NCU06921 – mRNA splicing factor, Neurospora crassa [Q7S3D2]

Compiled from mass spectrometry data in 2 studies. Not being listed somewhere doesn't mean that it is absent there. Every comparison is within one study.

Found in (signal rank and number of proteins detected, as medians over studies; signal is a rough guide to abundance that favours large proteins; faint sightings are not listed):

• cultured cells	rank 1400 of 3600 (1 study)
• mycelium	rank 2000 of 3600 (1 study)
• conidia	rank 2100 of 3600 (1 study)